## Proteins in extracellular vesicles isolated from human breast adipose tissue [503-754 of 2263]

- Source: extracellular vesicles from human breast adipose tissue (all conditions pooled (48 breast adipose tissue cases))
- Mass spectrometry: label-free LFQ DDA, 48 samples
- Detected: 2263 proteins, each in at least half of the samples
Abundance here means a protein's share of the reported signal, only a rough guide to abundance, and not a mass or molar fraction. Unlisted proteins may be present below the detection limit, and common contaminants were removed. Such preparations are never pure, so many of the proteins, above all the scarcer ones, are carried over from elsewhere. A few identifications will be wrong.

gene name,accession,abundance (ppm),annotated in
CAD,P27708,150,cytoplasm and nucleus
MPP1,Q00013,150,cell membrane and cell projection
IGKV2-30/IGKV2D-30,P06310,150,secreted and cell membrane
GMPPB,Q9Y5P6,150,cytoplasm
RPL5,P46777,150,cytoplasm and nucleus
MYL12A/MYL12B,P19105,150,
STX7,O15400,150,early endosome membrane
TSPO,P30536,150,mitochondrion
GNA11,P29992,150,cell membrane and cytoplasm
CD34,P28906,150,membrane
AKR1B1,P15121,150,cytoplasm
TUBB1,Q9H4B7,150,cytoplasm and cytoskeleton
GDI2,P50395,150,cytoplasm and membrane
RPL15,P61313,150,cytoplasm
GARS1,P41250,150,cytoplasm and cell projection
BSG,P35613,150,melanosome and cell membrane
C1QA,P02745,150,secreted and cell surface
GNAQ,P50148,150,cell membrane and Golgi
SERPINH1,P50454,150,endoplasmic reticulum
TKT,P29401,150,
ACE,P12821,150,cell membrane and cytoplasm
SNX2,O60749,150,early endosome membrane and cell projection
MFAP5,Q13361,150,secreted and extracellular space
RPS4X,P62701,150,cytoplasm and nucleus
PSMD7,P51665,150,
A0A1W2PNV4,A0A1W2PNV4,150,
UBA6,A0AVT1,150,
RPL12,P30050,150,cytoplasm
APOL1,O14791,140,secreted
FBLN1,P23142,140,secreted and extracellular space
SKIC8,Q9GZS3,140,nucleus and cytoplasm
RUVBL1,Q9Y265,140,nucleus and nucleoplasm
LARS1,Q9P2J5,140,cytoplasm
IQGAP2,Q13576,140,
CAPN2,P17655,140,cytoplasm and cell membrane
APCS,P02743,140,secreted
UFL1,O94874,140,endoplasmic reticulum and cytoplasm
UTRN,P46939,140,postsynaptic cell membrane and cytoplasm
MRC2,Q9UBG0,140,membrane
LAMP1,P11279,140,lysosome and endosome membrane
PRMT1,Q99873,140,nucleus and nucleoplasm
NAPA,P54920,140,cell membrane
CTSB,P07858,140,lysosome and melanosome
TMSB4X,P62328,140,cytoplasm and cytoskeleton
COL18A1,P39060,140,secreted and extracellular space
DHRS11,Q6UWP2,140,secreted
HBG1,P69891,140,
TNXB,P22105,140,secreted and extracellular space
RPL18A,Q02543,140,cytoplasm
RPS16,P62249,140,cytoplasm and nucleus
MAOB,P27338,140,mitochondrion
AP2A2,O94973,140,cell membrane and membrane
PHPT1,Q9NRX4,140,cytoplasm
HADHA,P40939,140,mitochondrion
GGT5,P36269,140,membrane
RPS11,P62280,140,cytoplasm and nucleus
PGRMC2,O15173,140,membrane and nucleus
ABCA8,O94911,140,cell membrane and basolateral cell membrane
ARPC4,P59998,130,cytoplasm and cytoskeleton
RUVBL2,Q9Y230,130,nucleus and nucleoplasm
ACAT1,P24752,130,mitochondrion
NHLRC2,Q8NBF2,130,cytoplasm and cytosol
LMNA,P02545,130,nucleus and nucleoplasm
MAP2K2,P36507,130,cytoplasm and membrane
YWHAH,Q04917,130,
PSMD8,P48556,130,
COL12A1,Q99715,130,secreted and extracellular space
VDAC2,P45880,130,mitochondrion and membrane
HPR,P00739,130,secreted
INF2,Q27J81,130,cytoplasm and perinuclear region
SEPTIN11,Q9NVA2,130,cytoplasm and cytoskeleton
CA2,P00918,130,cytoplasm and cell membrane
DDX17,Q92841,130,nucleus and nucleolus
CD63,P08962,130,cell membrane and lysosome
DERA,Q9Y315,130,cytoplasm and cytoplasmic granule
GLIPR2,Q9H4G4,130,Golgi
ACO2,Q99798,130,mitochondrion
GNAI1,P63096,130,nucleus and cytoplasm
PPP1CB,P62140,120,cytoplasm and nucleus
DOCK11,Q5JSL3,120,
DYNLL2,Q96FJ2,120,cytoplasm and cytoskeleton
NIBAN1,Q9BZQ8,120,cytoplasm and membrane
RAB18,Q9NP72,120,endoplasmic reticulum and Golgi
RPL18,Q07020,120,cytoplasm and cytosol
ADH1C,P00326,120,cytoplasm
CRYL1,Q9Y2S2,120,cytoplasm
TMEM43,Q9BTV4,120,endoplasmic reticulum and nucleus
PPA1,Q15181,120,cytoplasm
ARPC3,O15145,120,cytoplasm and cytoskeleton
PSMA1,P25786,120,cytoplasm and nucleus
RHOG,P84095,120,cell membrane
KRT7,P08729,120,cytoplasm
ADD1,P35611,120,cytoplasm and cytoskeleton
CAMK2D,Q13557,120,cell membrane and sarcolemma
ECM1,Q16610,120,secreted and extracellular space
OLFM4,Q6UX06,120,secreted and extracellular space
NUTF2,P61970,120,cytoplasm and cytosol
CTSC,P53634,120,lysosome
MAP3K20,Q9NYL2,120,cytoplasm and nucleus
PTGIS,Q16647,120,endoplasmic reticulum
RPL4,P36578,120,cytoplasm
LAMB1,P07942,120,secreted and extracellular space
CD47,Q08722,120,cell membrane
YWHAB,P31946,120,cytoplasm and melanosome
ARF5,P84085,120,Golgi and cytoplasm
AKAP12,Q02952,120,cytoplasm and cell cortex
RPN2,P04844,120,endoplasmic reticulum
HK2,P52789,120,mitochondrion and cytoplasm
ACOT1/ACOT2,Q86TX2,120,cytoplasm and cytosol
RALB,P11234,120,cell membrane and midbody
CNP,P09543,120,membrane and melanosome
ARPC2,O15144,120,cytoplasm and cytoskeleton
RDH5,Q92781,120,endoplasmic reticulum
TAGLN2,P37802,120,
MAPK1,P28482,120,cytoplasm and cytoskeleton
TUBA1C,Q9BQE3,120,cytoplasm and cytoskeleton
SACM1L,Q9NTJ5,110,endoplasmic reticulum and Golgi
USP5,P45974,110,cytoplasm and stress granule
CSDE1,O75534,110,cytoplasm and stress granule
TPM4,P67936,110,cytoplasm and cytoskeleton
PGRMC1,O00264,110,microsome membrane and smooth endoplasmic reticulum membrane
HLA-DRA,P01903,110,cell membrane and endoplasmic reticulum
NME2/NME2P1,P22392,110,cytoplasm and cell projection
PRMT5,O14744,110,cytoplasm and nucleus
CMBL,Q96DG6,110,cytoplasm and cytosol
CORO1A,P31146,110,cytoplasm and cytoskeleton
ACTR1B,P42025,110,cytoplasm and cytoskeleton
PPP1R7,Q15435,110,nucleus
VAMP3,Q15836,110,early endosome membrane and recycling endosome membrane
C4A,P0C0L4,110,secreted and synapse
IDH1,O75874,110,cytoplasm and cytosol
PA2G4,Q9UQ80,110,cytoplasm and nucleus
QARS1,P47897,110,cytoplasm and cytosol
RAB8A,P61006,110,cell membrane and Golgi
VPS26A,O75436,110,cytoplasm and endosome membrane
SYNGR2,O43760,110,cytoplasmic vesicle membrane and cytoplasmic vesicle
HSPA4,P34932,110,cytoplasm
MYADM,Q96S97,110,membrane
APOC3,P02656,110,secreted
AZGP1,P25311,110,secreted
C8G,P07360,110,secreted and target cell membrane
ITIH4,Q14624,110,secreted
EIF3A,Q14152,110,cytoplasm
SNRNP200,O75643,110,nucleus
SDCBP,O00560,110,cell junction and focal adhesion
SKIC2,Q15477,110,nucleus and cytoplasm
PEBP1,P30086,110,cytoplasm
SEC31A,O94979,110,cytoplasm and cytoplasmic vesicle
ABCE1,P61221,110,cytoplasm and mitochondrion
IGKV4-1,P06312,110,secreted and cell membrane
APOC1,P02654,100,secreted
SULT1A4/SULT1A3,P0DMN0,100,cytoplasm
TTN,Q8WZ42,100,cytoplasm and nucleus
RAB21,Q9UL25,100,endoplasmic reticulum and Golgi
EIF5A/EIF5AL1,P63241,100,cytoplasm and nucleus
EIF4A3,P38919,100,nucleus and cytoplasm
RNF123,Q5XPI4,100,cytoplasm
CRYZ,Q08257,100,cytoplasm
GNG2,P59768,100,cell membrane
DMD,P11532,100,cell membrane and sarcolemma
EIF3L,Q9Y262,100,cytoplasm
IGLV3-10,A0A075B6K4,100,secreted and cell membrane
RPL7,P18124,100,cytoplasm
GALK1,P51570,100,
SERPINF2,P08697,100,secreted
GPC1,P35052,100,cell membrane and endosome
CBR3,O75828,100,cytoplasm
GMPPA,Q96IJ6,100,cytoplasm
DNAJA2,O60884,100,membrane
C8A,P07357,100,secreted and target cell membrane
NEK7,Q8TDX7,100,nucleus and cytoplasm
STAT5A,P42229,100,cytoplasm and nucleus
PPP2R2A,P63151,100,
DUSP23,Q9BVJ7,100,cytoplasm and cytosol
WDR82,Q6UXN9,100,nucleus and chromosome
A1BG,P04217,100,secreted
VPS18,Q9P253,100,late endosome membrane and lysosome
MDH1,P40925,100,cytoplasm and cytosol
ERLIN2,O94905,100,endoplasmic reticulum
CAVIN2,O95810,100,cytoplasm and cytosol
ACADS,P16219,99,mitochondrion
DHX15,O43143,99,nucleus and nucleolus
ACSL4,O60488,98,mitochondrion and peroxisome
RPS3A,P61247,98,cytoplasm and nucleus
ITIH1,P19827,98,secreted
ARF6,P62330,98,cytoplasm and cytosol
IGF2R,P11717,97,Golgi and endosome membrane
ORM1,P02763,97,secreted
RPL13A,P40429,97,cytoplasm
ALDH4A1,P30038,96,mitochondrion
WDFY1,Q8IWB7,96,early endosome
GPI,P06744,96,cytoplasm and secreted
VPS35L,Q7Z3J2,95,membrane and endosome
EFEMP1,Q12805,95,secreted and extracellular space
ARCN1,P48444,95,cytoplasm and Golgi
CAPZB,P47756,94,cytoplasm and cytoskeleton
RAP1A,P62834,94,cell membrane and cytoplasm
RAB35,Q15286,94,cell membrane and membrane
PDIA6,Q15084,94,endoplasmic reticulum and cell membrane
NNMT,P40261,94,cytoplasm
STAB1,Q9NY15,94,membrane
SKIC3,Q6PGP7,93,cytoplasm and nucleus
HLA-DRB1,P01911,93,cell membrane and endoplasmic reticulum
VCAN,P13611,92,secreted and extracellular space
PARK7,Q99497,92,cell membrane and cytoplasm
COMT,P21964,92,cytoplasm and cell membrane
RPL3,P39023,92,nucleus and nucleolus
PSMA7,O14818,91,cytoplasm and nucleus
PFKM,P08237,91,cytoplasm
CAPN1,P07384,91,cytoplasm and cell membrane
MAT2B,Q9NZL9,91,
GLYAT,Q6IB77,91,mitochondrion
LPL,P06858,90,cell membrane and secreted
PSMA5,P28066,90,cytoplasm and nucleus
LMAN1,P49257,90,endoplasmic reticulum and Golgi
DNAJA1,P31689,90,membrane and cytoplasm
RAP2B,P61225,90,recycling endosome membrane
LCP1,P13796,89,cytoplasm and cytoskeleton
F9,P00740,89,secreted
STAT6,P42226,89,cytoplasm and nucleus
IGHV3-72,A0A0B4J1Y9,89,secreted and cell membrane
NPEPPS,P55786,89,cytoplasm and cytosol
RPS15A,I3L246,89,
NDRG1,Q92597,89,cytoplasm and cytosol
HSD17B12,Q53GQ0,88,endoplasmic reticulum
CSE1L,P55060,88,cytoplasm and nucleus
PSMA6,P60900,88,cytoplasm and nucleus
TBC1D24,Q9ULP9,87,cell membrane and cytoplasm
SNX17,Q15036,87,cytoplasm and early endosome
FLNB,O75369,87,cytoplasm and cell cortex
GLG1,Q92896,87,Golgi and cytoplasm
SURF4,O15260,86,endoplasmic reticulum and Golgi
ITIH5,Q86UX2,86,secreted
TECR,Q9NZ01,86,endoplasmic reticulum
VPS11,Q9H270,86,endosome and late endosome membrane
NAMPT,P43490,86,nucleus and cytoplasm
DHX9,Q08211,86,nucleus and nucleoplasm
MFGE8,Q08431,86,membrane and secreted
ALOX5AP,P20292,86,nucleus and endoplasmic reticulum
RPS5,P46782,85,cytoplasm and nucleus
HNRNPL,P14866,85,nucleus and nucleoplasm
NONO,Q15233,85,nucleus and nucleolus
PGM3,O95394,85,
RHCE/RHD,P18577,85,membrane
TNFAIP2,Q03169,85,
RFTN1,Q14699,85,cell membrane and cytoplasm
TTR,P02766,84,secreted and cytoplasm
CAPZA2,P47755,84,
ITGB2,P05107,84,cell membrane and membrane raft
GMDS,O60547,83,
PTPRC,P08575,83,cell membrane and membrane raft
PRKCSH,P14314,83,endoplasmic reticulum